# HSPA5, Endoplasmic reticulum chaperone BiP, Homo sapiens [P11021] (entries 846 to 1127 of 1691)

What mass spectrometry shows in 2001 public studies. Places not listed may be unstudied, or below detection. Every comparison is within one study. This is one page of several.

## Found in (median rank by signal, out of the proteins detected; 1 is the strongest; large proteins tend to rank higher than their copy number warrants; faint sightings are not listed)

cerebral cortex [#210 of 4600 (6 studies, 150 to 320)]
IMR-32 cells [#180 of 3200 (1 study)]
frontal lobe [#180 of 3000 (1 study)]
neural retina [#92 of 810 (1 study)]
K029A cells [#260 of 6600 (1 study)]
bronchoalveolar lavage fluid [#140 of 1800 (5 studies, 38 to 340)]
left ventricle myocardium [#170 of 2700 (3 studies, 140 to 360)]
femoral artery [#200 of 3600 (1 study)]
prefrontal cortex [#140 of 1600 (3 studies, 100 to 240)]
carotid artery [#120 of 1200 (2 studies, 90 to 140)]
brain [#210 of 3800 (5 studies, 160 to 280)]
olfactory bulb [#190 of 3000 (2 studies, 180 to 200)]
appendix [#150 of 2000 (1 study)]
heart [#170 of 2400 (6 studies, 58 to 380)]
spinal cord [#100 of 820 (1 study)]
cerebellar cortex [#120 of 1100 (2 studies, 98 to 140)]
muscle-tendon tissue [#200 of 3000 (1 study)]
motor cortex [#200 of 3000 (1 study)]
cerebellar white matter [#110 of 890 (1 study)]
subcutaneous adipose tissue [#200 of 3100 (4 studies, 120 to 280)]
dental pulp [#110 of 870 (1 study)]
lung fibroblasts on scaffold [#74 of 390 (1 study)]
inner limiting membrane [#98 of 670 (1 study)]
saliva (microbial community with Homo sapiens) [#130 of 1100 (1 study)]
aortic valve [#240 of 3800 (1 study)]
leukocytes [#120 of 880 (1 study)]
outer annulus fibrosus [#150 of 1500 (1 study)]
nasal secretions [#150 of 1400 (1 study)]
ocular surface [#160 of 1600 (1 study)]
sweat [#130 of 920 (2 studies, 120 to 130)]
infected red blood cells (Plasmodium falciparum with Homo sapiens) [#180 of 1900 (1 study)]
RT-112 cells [#220 of 2600 (2 studies, 59 to 370)]
dorsal subventricular zone [#120 of 770 (1 study)]
CHME3 cells [#260 of 3800 (1 study)]
jejunum [#55 of 160 (1 study)]
tumor interstitial fluid [#160 of 1400 (2 studies, 140 to 180)]
articular cartilage [#110 of 630 (3 studies, 31 to 280)]
skin dermal-epidermal junction [#130 of 920 (1 study)]
LN-18 cells [#210 of 2300 (1 study)]
mural thrombus [#180 of 1700 (1 study)]
cerebral thrombus [#100 of 530 (1 study)]
sonicate fluid [#190 of 1900 (2 studies, 74 to 310)]
frontal cortex [#270 of 3700 (5 studies, 120 to 320)]
right ventricle myocardium [#230 of 2600 (1 study)]
substantia nigra [#250 of 3200 (4 studies, 88 to 320)]
soleus muscle [#310 of 4700 (2 studies, 240 to 370)]
amygdala [#190 of 1700 (1 study)]
white blood cells [#210 of 2100 (2 studies, 180 to 250)]
meninges [#250 of 2800 (2 studies, 130 to 360)]
medial ganglionic eminence [#130 of 760 (1 study)]
mammary gland [#140 of 950 (1 study)]
gingival crevicular fluid [#140 of 880 (1 study)]
AML blasts [#360 of 5800 (2 studies, 60 to 670)]
KKU-100 cells [#54 of 130 (1 study)]
tear fluid [#220 of 2100 (8 studies, middle half 200 to 270)]
cervix [#100 of 460 (1 study)]
lateral ganglionic eminence [#130 of 770 (1 study)]
arterial media [#130 of 670 (1 study)]
umbilical artery [#110 of 500 (1 study)]
abdominal aorta [#120 of 600 (1 study)]
vestibular schwannoma [#120 of 530 (1 study)]
middle temporal gyrus [#290 of 3200 (1 study)]
dentin [#56 of 120 (1 study)]
NP/inner annulus fibrosus [#160 of 990 (1 study)]
sensorimotor cortex [#300 of 3200 (1 study)]
temporal cortex [#360 of 4800 (2 studies, 300 to 430)]
inner annulus fibrosus [#160 of 970 (1 study)]
sural nerve [#160 of 920 (1 study)]
saliva [#120 of 530 (16 studies, middle half 87 to 150)]
skull bone marrow [#360 of 4300 (1 study)]
striatum [#160 of 840 (1 study)]
B cells [#300 of 2900 (3 studies, 100 to 320)]
hair shaft [#120 of 440 (2 studies, 110 to 120)]
nucleus pulposus [#170 of 830 (1 study)]
prostate tumor orthograft (Homo sapiens with Mus musculus) [#320 of 3100 (1 study)]
trigeminal ganglion [#280 of 2300 (1 study)]
intracranial artery [#120 of 420 (1 study)]
subplate [#180 of 830 (1 study)]
skeletal muscle fibers [#280 of 2200 (7 studies, 180 to 350)]
amniotic fluid cells [#260 of 1800 (3 studies, 43 to 380)]
bone marrow-derived mesenchymal stromal cells [#160 of 650 (1 study)]
semen [#230 of 1300 (2 studies, 100 to 350)]
jaw bone [#94 of 190 (1 study)]
dermal interstitial fluid [#250 of 1300 (1 study)]
type 2 skeletal muscle fibers [#310 of 1900 (1 study)]
sputum [#260 of 1400 (4 studies, 140 to 310)]
white matter [#320 of 2000 (6 studies, 220 to 550)]
cerebral arteries [#150 of 430 (1 study)]
red blood cells [#160 of 490 (5 studies, 30 to 490)]
blood [#340 of 2200 (2 studies, 280 to 410)]
bronchoalveolar lavage fluid (Homo sapiens with Severe acute respiratory syndrome coronavirus 2) [#200 of 720 (1 study)]
brain capillary [#150 of 390 (1 study)]
lymph [#120 of 250 (1 study)]
brain parenchyma [#190 of 570 (1 study)]
lens capsule [#220 of 680 (2 studies, 99 to 340)]
WM989-A6-G3 cells [#140 of 280 (1 study)]
type 1 skeletal muscle fibers [#370 of 1900 (1 study)]
intervertebral disc [#320 of 1400 (1 study)]
brainstem [#540 of 4000 (1 study)]
platelet-rich fibrin [#120 of 180 (1 study)]
skeletal muscle [#410 of 2100 (17 studies, middle half 330 to 440)]
feces (microbial community with Homo sapiens) [#500 of 3000 (1 study)]
vertebral bone [#180 of 360 (1 study)]
surgical drain fluid [#390 of 1700 (1 study)]
peripheral nerve [#200 of 450 (1 study)]
cerebrospinal fluid [#290 of 820 (24 studies, middle half 250 to 350)]
wound fluid [#280 of 750 (1 study)]
drain fluid [#390 of 1500 (1 study)]
B-ALL cells [#470 of 1800 (1 study)]
seminal plasma [#310 of 780 (1 study)]
blood plasma [#250 of 500 (24 studies, middle half 240 to 300)]
vitreous humor [#280 of 600 (2 studies, 210 to 340)]
bone marrow reticulocytes [#480 of 1700 (1 study)]
feces [#290 of 610 (1 study)]
breast milk [#250 of 460 (1 study)]
follicular fluid [#370 of 980 (1 study)]
urine [#470 of 1500 (9 studies, middle half 450 to 540)]
blood serum [#270 of 500 (8 studies, middle half 230 to 280)]
aqueous humor [#360 of 740 (6 studies, 130 to 430)]
synovial fluid [#310 of 490 (1 study)]
bile [#700 of 2000 (2 studies, 630 to 780)]
lens [#530 of 980 (1 study)]
dental plaque (microbial community with Homo sapiens) [#940 of 2500 (1 study)]
mammary xenograft tumor (Homo sapiens with Mus musculus) [#1800 of 8100 (1 study)]
reticulocytes [#680 of 1200 (1 study)]
municipal wastewater influent (microbial community with Homo sapiens) [#5700 of 9000 (1 study)]

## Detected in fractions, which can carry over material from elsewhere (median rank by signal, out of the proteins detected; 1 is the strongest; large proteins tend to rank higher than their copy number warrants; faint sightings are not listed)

HEK293T cells, REEP5-positive ER membrane vesicles [#1 of 3700 (1 study)]
HEK293T cells, microsomes [#2 of 6400 (1 study)]
HEK293T cells, SEC61b-positive ER membrane vesicles [#2 of 1700 (1 study)]
myeloma plasma cells, cell surface [#3 of 2000 (1 study)]
SK-N-AS cells, plasma membrane [#5 of 4400 (1 study)]
plasma cells, cell surface [#5 of 3500 (1 study)]
adipocytes, mitochondria [#4 of 2000 (1 study)]
MDA-MB-231 cells, membranes [#6 of 4300 (1 study)]
HepG2 cells, mitochondria [#4 of 1700 (1 study)]
fibroblasts, organelles [#8 of 6700 (1 study)]
pancreatic cancer stem cells, culture medium [#4 of 1400 (1 study)]
fibroblasts, organelles (Homo sapiens with Murine respirovirus) [#10 of 6700 (1 study)]
SH-SY5Y cells, cell surface [#6 of 2300 (1 study)]
metastatic melanoma tissue, extracellular vesicles [#10 of 6000 (1 study)]
fibroblasts, mitochondria-enriched membranes [#8 of 3100 (1 study)]
PC-3 cells, membranes [#10 of 4600 (1 study)]
RPMI 8226 cells, cell surface [#8 of 2900 (2 studies, 6 to 10)]
glioblastoma cells, mitochondria-associated membranes [#13 of 7500 (1 study)]
SH-SY5Y cells, extracellular neuromelanin-like granules [#7 of 1900 (1 study)]
IMR-5 cells, plasma membrane [#11 of 4500 (1 study)]
engineered vascular tissue, soluble extract [#15 of 8100 (1 study)]
neuroblastoma xenograft, plasma membrane [#11 of 4300 (1 study)]
HEK293F cells, microsomes [#10 of 3500 (1 study)]
NB-EBC1 cells, plasma membrane [#13 of 5000 (1 study)]
SK-N-BE(2)-C cells, plasma membrane [#13 of 4900 (1 study)]
retinal pigment epithelium, mitochondria-enriched fraction [#12 of 4100 (1 study)]
NBL-S cells, plasma membrane [#13 of 4800 (1 study)]
colorectal cancer cell lines, culture medium [#12 of 4100 (1 study)]
MCF7 cells, membrane and organelle fraction [#8 of 1800 (1 study)]
Kelly cells, plasma membrane [#11 of 3400 (1 study)]
SH-SY5Y cells, plasma membrane [#13 of 4600 (1 study)]
pancreatic cancer cells, culture medium [#7 of 1300 (1 study)]
fibroblasts, nucleus (Homo sapiens with Murine respirovirus) [#16 of 6600 (1 study)]
fibroblasts, mitochondria [#10 of 2300 (1 study)]
K562 cells, mitochondria soluble fraction [#10 of 2200 (1 study)]
fibroblasts, nucleus [#18 of 6600 (1 study)]
gastric mucus, mucus [#7 of 970 (1 study)]
IMR-90 cells, soluble fraction [#19 of 7100 (1 study)]
K562 cells, lysosomes [#14 of 3700 (1 study)]
BJ fibroblasts, protein aggregates [#9 of 1500 (1 study)]
appendix, lysosome-enriched fraction [#11 of 2100 (1 study)]
T47D cells, mitochondria [#11 of 2100 (1 study)]
HCT116 cells, membranes [#14 of 3100 (2 studies, 5 to 22)]
HPDE cells, culture medium [#11 of 2000 (1 study)]
kidney organoids, cellular fraction [#16 of 4100 (1 study)]
Huh7 cells, cytoplasm [#19 of 5700 (1 study)]
RKO cells, culture medium [#12 of 2200 (1 study)]
lung adenocarcinoma cell lines, membranes [#12 of 2200 (1 study)]
N/TERT keratinocytes, culture medium [#7 of 740 (1 study)]
liver, microsomes [#16 of 3800 (1 study)]
placenta, culture medium [#5 of 360 (1 study)]
HBEC34-KT cells, culture medium [#10 of 1400 (1 study)]
BEAS-2B cells, cytoplasm [#17 of 3800 (1 study)]
umbilical vein endothelial cells, mitochondria [#15 of 2900 (1 study)]
Ewing sarcoma xenograft tumors, plasma membrane (Homo sapiens with Mus musculus) [#12 of 1800 (1 study)]
lung cancer cell lines, culture medium [#19 of 4100 (1 study)]
iPSC-derived cortical neurons, insoluble fraction [#17 of 3200 (1 study)]
K562 cells, mitochondria [#17 of 3100 (1 study)]
NLF cells, plasma membrane [#20 of 4300 (1 study)]
pancreatic ductal adenocarcinoma cells, secretome [#17 of 3100 (1 study)]
induced pluripotent stem cells, mitochondria-enriched membranes [#18 of 3300 (1 study)]
glomerulus, cellular fraction [#15 of 2300 (1 study)]
U2OS cells, mitochondria-enriched membranes [#20 of 3900 (1 study)]
JEG-3 cells, extracellular vesicles (Homo sapiens with Zika virus) [#13 of 1600 (1 study)]
U2OS cells, mitochondria [#15 of 2100 (1 study)]
DOK cells, migrasomes [#16 of 2300 (1 study)]
umbilical vein endothelial cells, mitochondria (Homo sapiens with Acinetobacter baumannii) [#17 of 2600 (1 study)]
K562 cells, NP-40-soluble fraction [#25 of 5400 (1 study)]
HEK293T cells, gel filtration complex fractions [#14 of 1500 (1 study)]
HEK293T cells, mitochondria [#19 of 2800 (3 studies, 15 to 250)]
NGP cells, plasma membrane [#27 of 5500 (1 study)]
amniotic epithelial cells, culture medium [#11 of 890 (1 study)]
pancreatic stellate cells, culture medium [#17 of 2100 (1 study)]
MCF-12F cells, mitochondria [#17 of 2100 (1 study)]
KM12L4a cells, culture medium [#21 of 2700 (1 study)]
myoblasts, membranes [#22 of 3000 (1 study)]
CD14+ monocytes, cell surface [#9 of 500 (1 study)]
K562 cells, mitochondria insoluble fraction [#21 of 2700 (1 study)]
primary NK cells, extracellular vesicles [#17 of 1700 (1 study)]
IMR-90 cells, lysosomes [#15 of 1300 (1 study)]
trophectoderm stem cells, nanovesicles [#19 of 2100 (1 study)]
16HBE14o- cells, microvesicles [#26 of 3800 (1 study)]
L363 cells, cell surface [#23 of 3000 (1 study)]
A549 cells, early endosomes (Homo sapiens with Influenza A virus) [#37 of 7400 (1 study)]
HEK293T cells, lysosomes [#23 of 2700 (1 study)]
foreskin fibroblasts, cytoplasm [#35 of 5900 (1 study)]
HEK293 cells, soluble fraction [#30 of 4300 (1 study)]
brain white matter, myelin [#31 of 4600 (1 study)]
Caco-2 cells, membranes [#24 of 2600 (1 study)]
HCT116 cells, cytoplasm [#26 of 3000 (2 studies, 24 to 28)]
brain microvascular endothelial cells, culture medium [#20 of 1700 (1 study)]
NCCIT cells, membranes [#29 of 3400 (1 study)]
cancer-associated myofibroblasts, culture medium [#16 of 1000 (1 study)]
N/TERT keratinocytes, cell surface [#27 of 2800 (1 study)]
kidney tubulointerstitium, cellular fraction [#23 of 2000 (1 study)]
JEG-3 cells, extracellular vesicles [#21 of 1600 (1 study)]
prostate cancer cells, culture medium [#32 of 3600 (2 studies, 4 to 60)]
K562 cells, lysosomal insoluble fraction [#32 of 3600 (1 study)]
kidney organoids, extracellular matrix [#32 of 3500 (1 study)]
engineered vascular tissue, ECM-enriched extract (guanidine) [#48 of 7800 (1 study)]
U2OS cells, mitochondrial membranes [#33 of 3600 (1 study)]
pancreatic cancer cell lines, cell surface [#34 of 3600 (1 study)]
Caco-2 cells, culture medium [#26 of 2100 (2 studies, 6 to 46)]
HPDE H6c7 cells, culture medium [#13 of 510 (1 study)]
THP-1 macrophages, lipid droplets [#23 of 1600 (1 study)]
HF-TERT fibroblasts, cell surface (Homo sapiens with human cytomegalovirus) [#24 of 1700 (1 study)]
MOLM-13 cells, mitochondria [#27 of 2100 (1 study)]
HNSCC cell lines, culture medium [#33 of 3000 (1 study)]
C-33 A cells, cytoplasm [#29 of 2300 (1 study)]
MCF7 cells, nucleus [#19 of 980 (1 study)]
16HBE14o- cells, microvesicles (Homo sapiens with Mycobacteroides abscessus) [#41 of 4500 (1 study)]
SW1573 cells, culture medium [#19 of 970 (1 study)]
amniotic mesenchymal stem cells, culture medium [#19 of 970 (1 study)]
HCT116 cells, culture medium [#31 of 2400 (2 studies, 21 to 41)]
HEK293 cells, mitochondria [#34 of 2900 (7 studies, 16 to 73)]
PLB-985 cells, extracellular vesicles (Homo sapiens with Aspergillus fumigatus) [#25 of 1500 (1 study)]
AMO-1 cells, cell surface [#33 of 2600 (3 studies, 28 to 48)]
MM.1S cells, cell surface [#35 of 2900 (1 study)]
PLB-985 cells, extracellular vesicles [#26 of 1500 (1 study)]
HCC4018 cells, culture medium [#26 of 1500 (1 study)]
pancreatic cancer cell lines, culture medium [#37 of 2900 (2 studies, 24 to 50)]
LAPC-4 cells, extracellular vesicles [#52 of 5600 (1 study)]
HBEC3-KT cells, culture medium [#15 of 460 (1 study)]
A549 cells, late endosomes (Homo sapiens with Influenza A virus) [#60 of 7200 (1 study)]
PNT2 cells, membranes [#39 of 3000 (1 study)]
KG-1a cells, SMA-resistant membranes [#37 of 2700 (1 study)]
ASC52telo cells, extracellular vesicles [#44 of 3700 (1 study)]
SUP-B15 cells, cell surface [#36 of 2300 (1 study)]
virions (Zaire ebolavirus with Homo sapiens) [#43 of 3300 (1 study)]
lung microvascular endothelial cells, culture medium [#13 of 300 (1 study)]
ARPE-19 cells, late endosomes [#37 of 2400 (1 study)]
HAP1 cells, mitochondria [#40 of 2700 (1 study)]
rhabdomyosarcoma cells, membranes [#51 of 4500 (1 study)]
angular gyrus, sarkosyl-insoluble fraction [#67 of 7500 (1 study)]
MDA-MB-231 cells, mitochondria [#36 of 2100 (1 study)]
ARPE-19 cells, early endosomes [#40 of 2600 (1 study)]
1411H cells, culture medium [#25 of 990 (1 study)]
dermal fibroblasts, microfibrils [#13 of 270 (1 study)]
aortic valve, extracellular vesicles [#24 of 900 (1 study)]
HIPEC cells, extracellular vesicles [#38 of 2200 (1 study)]
stomach, ultrafiltrate below 10 kDa [#33 of 1700 (1 study)]
OE21 cells, culture medium [#28 of 1200 (1 study)]
H1650 cells, culture medium [#22 of 730 (1 study)]
trophectoderm stem cells, cell surface [#26 of 1000 (1 study)]
EBV B lymphoblastoid cells, cell surface [#43 of 2700 (1 study)]
HEK293F cells, cytoplasm [#63 of 5700 (1 study)]
breast cancer cell lines, culture medium [#32 of 1500 (1 study)]
substantia nigra pars compacta, neuromelanin granules [#29 of 1200 (1 study)]
BxPC-3 cells, culture medium [#43 of 2600 (1 study)]
SUIT-2 cells, culture medium [#37 of 1900 (1 study)]
bronchial epithelial cells, mucus [#54 of 4000 (1 study)]
nasal epithelial cells, mucus [#54 of 4000 (1 study)]
SH-SY5Y cells, mitochondria [#47 of 3000 (1 study)]
activated naive B cells, organelles [#19 of 470 (1 study)]
CD4+ T cells, cell surface [#18 of 420 (1 study)]
placental mesenchymal stromal cells, extracellular vesicles [#26 of 880 (1 study)]